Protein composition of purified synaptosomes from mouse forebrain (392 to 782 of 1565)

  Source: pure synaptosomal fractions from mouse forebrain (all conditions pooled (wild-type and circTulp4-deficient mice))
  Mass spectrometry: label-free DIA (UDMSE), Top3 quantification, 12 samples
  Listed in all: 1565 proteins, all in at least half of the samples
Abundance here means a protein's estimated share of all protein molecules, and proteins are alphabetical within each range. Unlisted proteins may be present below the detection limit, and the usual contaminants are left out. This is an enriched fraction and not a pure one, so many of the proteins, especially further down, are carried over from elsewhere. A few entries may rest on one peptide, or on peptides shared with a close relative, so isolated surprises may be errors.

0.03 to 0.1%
gene,protein name
Aak1,AP2-associated protein kinase 1
Abi1,Abl interactor 1
Acaa2,"3-ketoacyl-CoA thiolase, mitochondrial"
Acadl,"Long-chain specific acyl-CoA dehydrogenase, mitochondrial"
Acly,ATP-citrate synthase
Acsl6,Long-chain-fatty-acid--CoA ligase 6
Actn1,Alpha-actinin-1
Actr1b,Beta-centractin
Adam22,Disintegrin and metalloproteinase domain-containing protein 22
Add1,Alpha-adducin
Add2,Beta-adducin
Agk,"Acylglycerol kinase, mitochondrial"
Ak4,"Adenylate kinase 4, mitochondrial"
Akap5,A-kinase anchor protein 5
Akr1b1,Aldo-keto reductase family 1 member B1
Alb,Albumin
Alcam,CD166 antigen
Aldh6a1,"Methylmalonate-semialdehyde/malonate-semialdehyde dehydrogenase [acylating], mitochondrial"
Anxa5,Annexin A5
Anxa6,Annexin A6
Ap1b1,AP-1 complex subunit beta-1
Aqp4,Aquaporin-4
Arf2,ADP-ribosylation factor 2
Arfip2,Arfaptin-2
Arhgap1,Rho GTPase-activating protein 1
Arl8b,ADP-ribosylation factor-like protein 8B
Arpc1a,Actin-related protein 2/3 complex subunit 1A
Arpc3,Actin-related protein 2/3 complex subunit 3
Arpc5l,Actin-related protein 2/3 complex subunit 5-like protein
Arpp19,cAMP-regulated phosphoprotein 19
Asrgl1,Isoaspartyl peptidase/L-asparaginase
Atcay,Caytaxin
Atl1,Atlastin-1
Atp4a,Potassium-transporting ATPase alpha chain 1
Atp6v1g1,V-type proton ATPase subunit G 1
Atp8a1,Phospholipid-transporting ATPase IA
Auh,"Methylglutaconyl-CoA hydratase, mitochondrial"
Bphl,Serine hydrolase BPHL
Bsg,Basigin
Bsn,Protein bassoon
Cadm1,Cell adhesion molecule 1
Calb1,Calbindin
Camk2d,Calcium/calmodulin-dependent protein kinase type II subunit delta
Camk2g,Calcium/calmodulin-dependent protein kinase type II subunit gamma
Cand1,Cullin-associated NEDD8-dissociated protein 1
Cap2,Adenylyl cyclase-associated protein 2
Capza2,F-actin-capping protein subunit alpha-2
Capzb,F-actin-capping protein subunit beta
Cbr1,Carbonyl reductase [NADPH] 1
Cct2,T-complex protein 1 subunit beta
Cct3,T-complex protein 1 subunit gamma
Cct4,T-complex protein 1 subunit delta
Cct5,T-complex protein 1 subunit epsilon
Cct6a,T-complex protein 1 subunit zeta
Cct7,T-complex protein 1 subunit eta
Cct8,T-complex protein 1 subunit theta
Cd200,OX-2 membrane glycoprotein
Cdk17,Cyclin-dependent kinase 17
Chchd3,MICOS complex subunit Mic19
Chchd6,MICOS complex subunit Mic25
Cmpk1,UMP-CMP kinase
Cotl1,Coactosin-like protein
Cox7c,"Cytochrome c oxidase subunit 7C, mitochondrial"
Cpne6,Copine-6
Crip2,Cysteine-rich protein 2
Ctnnb1,Catenin beta-1
Ctsd,Cathepsin D
Cttn,Src substrate cortactin
Cyfip2,Cytoplasmic FMR1-interacting protein 2
Cyrib,CYFIP-related Rac1 interactor B
Dclk1,Serine/threonine-protein kinase DCLK1
Dctn2,Dynactin subunit 2
Ddah1,"N(G),N(G)-dimethylarginine dimethylaminohydrolase 1"
Diras2,GTP-binding protein Di-Ras2
Dlg5,Disks large homolog 5
Dmxl2,DmX-like protein 2
Dnajc6,Auxilin
Dnm3,Dynamin-3
Dpp10,Inactive dipeptidyl peptidase 10
Dpp6,A-type potassium channel modulatory protein DPP6
Dync1h1,Cytoplasmic dynein 1 heavy chain 1
Dync1li1,Cytoplasmic dynein 1 light intermediate chain 1
Dynll1,"Dynein light chain 1, cytoplasmic"
Dynlrb1,Dynein light chain roadblock-type 1
Eef2,Elongation factor 2
Efhd2,EF-hand domain-containing protein D2
Ehd3,EH domain-containing protein 3
Eif4h,Eukaryotic translation initiation factor 4H
Eif5a,Eukaryotic translation initiation factor 5A-1
Epb41l1,Band 4.1-like protein 1
Epn1,Epsin-1
Etfa,"Electron transfer flavoprotein subunit alpha, mitochondrial"
Etfb,Electron transfer flavoprotein subunit beta
Fam162a,Protein FAM162A
Gad1,Glutamate decarboxylase 1
Gdap1,Ganglioside-induced differentiation-associated protein 1
Gdap1l1,Ganglioside-induced differentiation-associated protein 1-like 1
Glo1,Lactoylglutathione lyase
Gmfb,Glia maturation factor beta
Gna14,Guanine nucleotide-binding protein subunit alpha-14
Gnaz,Guanine nucleotide-binding protein G(z) subunit alpha
Gnb5,Guanine nucleotide-binding protein subunit beta-5
Gng12,Guanine nucleotide-binding protein G(I)/G(S)/G(O) subunit gamma-12
Gng13,Guanine nucleotide-binding protein G(I)/G(S)/G(O) subunit gamma-13
Gng4,Guanine nucleotide-binding protein G(I)/G(S)/G(O) subunit gamma-4
Gng7,Guanine nucleotide-binding protein G(I)/G(S)/G(O) subunit gamma-7
Gpr37l1,G-protein coupled receptor 37-like 1
Gprin1,G protein-regulated inducer of neurite outgrowth 1
Gpx4,Phospholipid hydroperoxide glutathione peroxidase GPX4
Gria2,Glutamate receptor 2
Grm3,Metabotropic glutamate receptor 3
Gstm5,Glutathione S-transferase Mu 5
Hadha,"Trifunctional enzyme subunit alpha, mitochondrial"
Hagh,"Hydroxyacylglutathione hydrolase, mitochondrial"
Hebp1,Heme-binding protein 1
Hepacam,Hepatic and glial cell adhesion molecule
Hibadh,"3-hydroxyisobutyrate dehydrogenase, mitochondrial"
Hras,GTPase HRas
Hsd17b10,3-hydroxyacyl-CoA dehydrogenase type-2
Hspa12a,Heat shock 70 kDa protein 12A
Hspa4l,Heat shock 70 kDa protein 4L
Hspa5,Endoplasmic reticulum chaperone BiP
Hsph1,Heat shock protein 105 kDa
Iars2,"Isoleucine--tRNA ligase, mitochondrial"
Idh2,"Isocitrate dehydrogenase [NADP], mitochondrial"
Igsf8,Immunoglobulin superfamily member 8
Kiaa0513,Uncharacterized protein KIAA0513
Kif5c,Kinesin heavy chain isoform 5C
Kifap3,Kinesin-associated protein 3
Kpnb1,Importin subunit beta-1
Lancl2,LanC-like protein 2
Lgi1,Leucine-rich glioma-inactivated protein 1
Lin7a,Protein lin-7 homolog A
Lsamp,Limbic system-associated membrane protein
Lxn,Latexin
Ly6h,Lymphocyte antigen 6H
Maob,Amine oxidase [flavin-containing] B
Map1a,Microtubule-associated protein 1A
Map1b,Microtubule-associated protein 1B
Map1lc3a,Microtubule-associated protein 1 light chain 3 alpha
Map2,Microtubule-associated protein 2
Map4,Microtubule-associated protein 4
Mapk6,Mitogen-activated protein kinase 6
Mapre2,Microtubule-associated protein RP/EB family member 2
Mcu,"Calcium uniporter protein, mitochondrial"
Mgll,Monoglyceride lipase
Mgst3,"Glutathione S-transferase 3, mitochondrial"
Micos10,MICOS complex subunit Mic10
Mpc1,Mitochondrial pyruvate carrier 1
Mpc2,Mitochondrial pyruvate carrier 2
Mt-Cyb,Cytochrome b
mt-Nd2,NADH-ubiquinone oxidoreductase chain 2
mt-Nd3,NADH-ubiquinone oxidoreductase chain 3
Mtnd1,NADH-ubiquinone oxidoreductase chain 1
Mtnd4,NADH-ubiquinone oxidoreductase chain 4
Mtnd5,NADH-ubiquinone oxidoreductase chain 5
Nap1l1,Nucleosome assembly protein 1-like 1
Napa,Alpha-soluble NSF attachment protein
Ncam2,Neural cell adhesion molecule 2
Ncdn,Neurochondrin
Nckap1,Nck-associated protein 1
Ndufa3,NADH dehydrogenase [ubiquinone] 1 alpha subcomplex subunit 3
Ndufb11,"NADH dehydrogenase [ubiquinone] 1 beta subcomplex subunit 11, mitochondrial"
Ndufb6,NADH dehydrogenase [ubiquinone] 1 beta subcomplex subunit 6
Ndufb9,NADH dehydrogenase [ubiquinone] 1 beta subcomplex subunit 9
Ndufs7,"NADH dehydrogenase [ubiquinone] iron-sulfur protein 7, mitochondrial"
Nipsnap2,Protein NipSnap homolog 2
Npepps,Puromycin-sensitive aminopeptidase
Nrcam,Neuronal cell adhesion molecule
Nsfl1c,NSFL1 cofactor p47
Ntm,Neurotrimin
Ociad2,OCIA domain-containing protein 2
Otub1,Ubiquitin thioesterase OTUB1
Pafah1b1,Platelet-activating factor acetylhydrolase IB subunit beta
Pafah1b2,Platelet-activating factor acetylhydrolase IB subunit alpha2
Pak1,Serine/threonine-protein kinase PAK 1
Pc,"Pyruvate carboxylase, mitochondrial"
Pcsk1n,ProSAAS
Pde2a,"cGMP-dependent 3',5'-cyclic phosphodiesterase"
Pdia3,Protein disulfide-isomerase A3
Pdxp,Chronophin
Pea15,Astrocytic phosphoprotein PEA-15
Pgrmc1,Membrane-associated progesterone receptor component 1
Phf24,PHD finger protein 24
Phgdh,D-3-phosphoglycerate dehydrogenase
Phyhip,Phytanoyl-CoA hydroxylase-interacting protein
Pi4ka,Phosphatidylinositol 4-kinase alpha
Pip5k1c,Phosphatidylinositol 4-phosphate 5-kinase type-1 gamma
Plcb1,"1-phosphatidylinositol 4,5-bisphosphate phosphodiesterase beta-1"
Plec,Plectin
Ppme1,Protein phosphatase methylesterase 1
Ppp1cb,Serine/threonine-protein phosphatase PP1-beta catalytic subunit
Ppp1cc,Serine/threonine-protein phosphatase PP1-gamma catalytic subunit
Ppp1r7,Protein phosphatase 1 regulatory subunit 7
Ppp2ca,Serine/threonine-protein phosphatase 2A catalytic subunit alpha isoform
Ppp3cb,Serine/threonine-protein phosphatase 2B catalytic subunit beta isoform
Prkaca,cAMP-dependent protein kinase catalytic subunit alpha
Prkacb,cAMP-dependent protein kinase catalytic subunit beta
Prkar2a,cAMP-dependent protein kinase type II-alpha regulatory subunit
Prkar2b,cAMP-dependent protein kinase type II-beta regulatory subunit
Prkcb,Protein kinase C beta type
Prnp,Major prion protein
Psd3,PH and SEC7 domain-containing protein 3
Ptges3,Prostaglandin E synthase 3
Pura,Transcriptional activator protein Pur-alpha
Rab11b,Ras-related protein Rab-11B
Rab1b,Ras-related protein Rab-1B
Rab35,Ras-related protein Rab-35
Rab5a,Ras-related protein Rab-5A
Rab5c,Ras-related protein Rab-5C
Rab6a,Ras-related protein Rab-6A
Rab6b,Ras-related protein Rab-6B
Rala,Ras-related protein Ral-A
Ran,GTP-binding nuclear protein Ran
Rap1a,Ras-related protein Rap-1A
Rap1b,Ras-related protein Rap-1b
Rap2a,Ras-related protein Rap-2a
Rap2b,Ras-related protein Rap-2b
Rgs7,Regulator of G-protein signaling 7
Sae1,SUMO-activating enzyme subunit 1
Samm50,Sorting and assembly machinery component 50 homolog
Scrn1,Secernin-1
Sdhc,"Succinate dehydrogenase cytochrome b560 subunit, mitochondrial"
Septin9,Septin-9
Sfxn1,Sideroflexin-1
Sgip1,SH3-containing GRB2-like protein 3-interacting protein 1
Slc1a4,Neutral amino acid transporter A
Slc32a1,Vesicular inhibitory amino acid transporter
Slc4a10,Sodium-driven chloride bicarbonate exchanger
Slc6a17,Sodium-dependent neutral amino acid transporter SLC6A17
Slc8a1,Sodium/calcium exchanger 1
Srcin1,SRC kinase signaling inhibitor 1
St13,Hsc70-interacting protein
Synpr,Synaptoporin
Tagln3,Transgelin-3
Tcp1,T-complex protein 1 subunit alpha
Tecr,Very-long-chain enoyl-CoA reductase
Timm13,Mitochondrial import inner membrane translocase subunit Tim13
Timm9,Mitochondrial import inner membrane translocase subunit Tim9
Tmem33,Transmembrane protein 33
Tmem65,Transmembrane protein 65
Tpm1,Tropomyosin alpha-1 chain
Tpm3,Tropomyosin alpha-3 chain
Tpt1,Translationally-controlled tumor protein
Trap1,"Heat shock protein 75 kDa, mitochondrial"
Ttyh1,Protein tweety homolog 1
Tubb1,Tubulin beta-1 chain
Ube2v1,Ubiquitin-conjugating enzyme E2 variant 1
Usp5,Ubiquitin carboxyl-terminal hydrolase 5
Vapa,Vesicle-associated membrane protein-associated protein A
Vapb,Vesicle-associated membrane protein-associated protein B
Vps35,Vacuolar protein sorting-associated protein 35
Wasf1,Actin-binding protein WASF1
Wdr7,WD repeat-containing protein 7

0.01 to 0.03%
symbol,name
Abcb6,ATP-binding cassette sub-family B member 6
Abi2,Abl interactor 2
Acp1,Low molecular weight phosphotyrosine protein phosphatase
Acsbg1,Long-chain-fatty-acid--CoA ligase ACSBG1
Actr1a,Alpha-centractin
Actr3b,Actin-related protein 3B
Afg3l2,Mitochondrial inner membrane m-AAA protease component AFG3L2
Aifm1,"Apoptosis-inducing factor 1, mitochondrial"
Akr1a1,Aldo-keto reductase family 1 member A1
Aldh1l1,Cytosolic 10-formyltetrahydrofolate dehydrogenase
Aldh7a1,Alpha-aminoadipic semialdehyde dehydrogenase
Anxa7,Annexin A7
Arfgap1,ADP-ribosylation factor GTPase-activating protein 1
Arl8a,ADP-ribosylation factor-like protein 8A
Arpc5,Actin-related protein 2/3 complex subunit 5
Atad3a,ATPase family AAA domain-containing protein 3A
Atp12a,Potassium-transporting ATPase alpha chain 2
Atp1a4,Sodium/potassium-transporting ATPase subunit alpha-4
Atp6ap2,Renin receptor
Bpnt1,"3'(2'),5'-bisphosphate nucleotidase 1"
Cabp1,Calcium-binding protein 1
Cacng8,Voltage-dependent calcium channel gamma-8 subunit
Card11,Caspase recruitment domain-containing protein 11
Cask,Peripheral plasma membrane protein CASK
Cdh2,Cadherin-2
Cfl2,Cofilin-2
Cndp2,Cytosolic non-specific dipeptidase
Cpe,Carboxypeptidase E
Csnk2a1,Casein kinase II subunit alpha
Cspg5,Chondroitin sulfate proteoglycan 5
Ctnnd2,Catenin delta-2
Ctsb,Cathepsin B
Dbnl,Drebrin-like protein
Dlg1,Disks large homolog 1
Dlg4,Disks large homolog 4
Dmtn,Dematin
Dnaja2,DnaJ homolog subfamily A member 2
Dusp3,Dual specificity protein phosphatase 3
Eci1,"Enoyl-CoA delta isomerase 1, mitochondrial"
Eef1b,Elongation factor 1-beta
Eef1g,Elongation factor 1-gamma
Epb41l2,Band 4.1-like protein 2
Erc2,ERC protein 2
Etfdh,"Electron transfer flavoprotein-ubiquinone oxidoreductase, mitochondrial"
Exog,"Nuclease EXOG, mitochondrial"
Ezr,Ezrin
Fahd2a,"Oxaloacetate tautomerase Fahd2a, mitochondrial"
Fasn,Fatty acid synthase
Flot1,Flotillin-1
Gabrb2,Gamma-aminobutyric acid receptor subunit beta-2
Git1,ARF GTPase-activating protein GIT1
Glod4,Glyoxalase domain-containing protein 4
Gna11,Guanine nucleotide-binding protein subunit alpha-11
Gpd1l,Glycerol-3-phosphate dehydrogenase 1-like protein
Gpr158,Metabotropic glycine receptor
Grpel1,"GrpE protein homolog 1, mitochondrial"
Hadhb,"Trifunctional enzyme subunit beta, mitochondrial"
Hat1,Histone acetyltransferase type B catalytic subunit
Hint2,Adenosine 5'-monophosphoramidase HINT2
Homer1,Homer protein homolog 1
Hprt1,Hypoxanthine-guanine phosphoribosyltransferase
Hsp90b1,Endoplasmin
Icam5,Intercellular adhesion molecule 5
Impa1,Inositol monophosphatase 1
Ivd,"Isovaleryl-CoA dehydrogenase, mitochondrial"
Klc1,Kinesin light chain 1
L1cam,Neural cell adhesion molecule L1
Lancl1,Glutathione S-transferase LANCL1
Lonp1,"Lon protease homolog, mitochondrial"
Lrpprc,"Leucine-rich PPR motif-containing protein, mitochondrial"
Macrod1,ADP-ribose glycohydrolase MACROD1
Maoa,Amine oxidase [flavin-containing] A
Mapre3,Microtubule-associated protein RP/EB family member 3
Me3,"NADP-dependent malic enzyme, mitochondrial"
Mpp2,MAGUK p55 subfamily member 2
Mrpl12,Large ribosomal subunit protein bL12m
Mtatp6,ATP synthase F(0) complex subunit a
Ndrg1,Protein NDRG1
Ndrg3,Protein NDRG3
Ndufa1,NADH dehydrogenase [ubiquinone] 1 alpha subcomplex subunit 1
Ndufb1,NADH dehydrogenase [ubiquinone] 1 beta subcomplex subunit 1
Negr1,Neuronal growth regulator 1
Nrxn3,Neurexin-3
Nt5dc3,5'-nucleotidase domain-containing protein 3
Nudt3,Diphosphoinositol polyphosphate phosphohydrolase 1
Oat,"Ornithine aminotransferase, mitochondrial"
Ola1,Obg-like ATPase 1
Omp,Olfactory marker protein
P4hb,Protein disulfide-isomerase
Pcbp1,Poly(rC)-binding protein 1
Pcca,"Propionyl-CoA carboxylase alpha chain, mitochondrial"
Pccb,"Propionyl-CoA carboxylase beta chain, mitochondrial"
Pclo,Protein piccolo
Pgm1,Phosphoglucomutase-1
Pgm2l1,"Glucose 1,6-bisphosphate synthase"
Phyhipl,Phytanoyl-CoA hydroxylase-interacting protein-like
Pin1,Peptidyl-prolyl cis-trans isomerase NIMA-interacting 1
Plcg2,"1-phosphatidylinositol 4,5-bisphosphate phosphodiesterase gamma-2"
Ppa1,Inorganic pyrophosphatase
Ppfia3,Liprin-alpha-3
Ppp1ca,Serine/threonine-protein phosphatase PP1-alpha catalytic subunit
Ppp2r2a,Serine/threonine-protein phosphatase 2A 55 kDa regulatory subunit B alpha isoform
Prps1,Ribose-phosphate pyrophosphokinase 1
Psat1,Phosphoserine aminotransferase
Psma5,Proteasome subunit alpha type-5
Psmb1,Proteasome subunit beta type-1
Pygm,"Glycogen phosphorylase, muscle form"
Rab5b,Ras-related protein Rab-5B
Ranbp1,Ran-specific GTPase-activating protein
Rida,2-iminobutanoate/2-iminopropanoate deaminase
S100a5,Protein S100-A5
Scai,Protein SCAI
Scamp5,Secretory carrier-associated membrane protein 5
Scn2b,Sodium channel regulatory subunit beta-2
Septin2,Septin-2
Septin4,Septin-4
Sirt2,NAD-dependent protein deacetylase sirtuin-2
Skp1,S-phase kinase-associated protein 1
Slc25a25,Mitochondrial adenyl nucleotide antiporter SLC25A25
Slc30a3,Probable proton-coupled zinc antiporter SLC30A3
Stum,Protein stum homolog
Stxbp5l,Syntaxin-binding protein 5-like
Syngap1,Ras/Rap GTPase-activating protein SynGAP
Them4,Acyl-coenzyme A thioesterase THEM4
Tnr,Tenascin-R
Tom1l2,TOM1-like protein 2
Ube2d2,Ubiquitin-conjugating enzyme E2 D2
Ube2l3,Ubiquitin-conjugating enzyme E2 L3
Ube2v2,Ubiquitin-conjugating enzyme E2 variant 2
Ubqln2,Ubiquilin-2
Uchl3,Ubiquitin carboxyl-terminal hydrolase isozyme L3
Ugp2,UTP--glucose-1-phosphate uridylyltransferase
Uqcr11,Cytochrome b-c1 complex subunit 10
Vamp1,Vesicle-associated membrane protein 1
Vat1l,Synaptic vesicle membrane protein VAT-1 homolog-like
Vps29,Vacuolar protein sorting-associated protein 29
Ykt6,Synaptobrevin homolog YKT6